# Arabidopsis thaliana At1g26460 (Pentatricopeptide repeat-containing protein At1g26460, mitochondrial)

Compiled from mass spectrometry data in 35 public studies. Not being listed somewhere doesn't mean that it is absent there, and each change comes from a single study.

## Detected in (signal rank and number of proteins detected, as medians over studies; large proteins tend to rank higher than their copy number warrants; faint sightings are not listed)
cell suspension culture	rank 1300 of 4800 (1 study)
mature pollen	rank 1400 of 3700 (1 study)
cultured cells	rank 1700 of 3500 (3 studies, 1300 to 1800)
root	rank 2600 of 6600 (5 studies, 1400 to 4000)
shoot	rank 2200 of 4400 (3 studies, 1400 to 2300)
whole plant	rank 2300 of 4600 (5 studies, 2200 to 5200)
seedling	rank 2600 of 4900 (11 studies, middle half 2000 to 3100)
leaf epidermis (Arabidopsis thaliana with Fusarium graminearum)	rank 2200 of 3600 (1 study)
leaf	rank 2600 of 4300 (1 study)
leaf epidermis	rank 2500 of 3700 (1 study)
seed	rank 3700 of 7800 (1 study)

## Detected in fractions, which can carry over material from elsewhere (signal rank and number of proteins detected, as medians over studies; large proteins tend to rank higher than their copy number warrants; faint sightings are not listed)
cell suspension culture, soluble fraction	rank 940 of 6000 (1 study)
cultured cells, clathrin-coated vesicles	rank 840 of 3400 (1 study)

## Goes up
imbibed (48 h) vs after-ripened seeds, monosomal fraction, in seeds of Arabidopsis thaliana accession Cvi-0: 1.8× (n=3)
lon1-1 mutant vs wild type Col-0, in 8-day-old dark-grown seedlings of Arabidopsis thaliana: 1.5× (n=3)
carbon starvation vs control with carbon, in atg5 knockout, in Arabidopsis thaliana plants: 1.5× (n=4)

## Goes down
nitrogen starvation vs control with nitrogen, in Arabidopsis thaliana Col-0 plants: 2.3× (n=4)
nitrogen starvation vs control with nitrogen, in atg7 knockout, in Arabidopsis thaliana plants: 3.3× (n=4)

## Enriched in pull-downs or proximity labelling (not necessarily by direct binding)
IMTACT affinity-purified vs crude mitochondrial fraction, flower buds, in mitochondria from flower buds of Arabidopsis thaliana expressing the IMTACT construct: 2.3× (n=4)
mtIF3-HA pull-down vs wild-type control pull-down, in anti-HA pull-downs from mitochondria purified from Arabidopsis thaliana: 11× (n=2)
TurboID-ROP6 pull-down vs TurboID-YFP alone, both mock-treated, in streptavidin pull-downs from 7-day-old Arabidopsis thaliana seedlings expressing TurboID-Venus-ROP6 vs streptavidin pull-downs from 7-day-old Arabidopsis thaliana seedlings expressing TurboID-YFP: quantified only in ROP6 mock (n=3)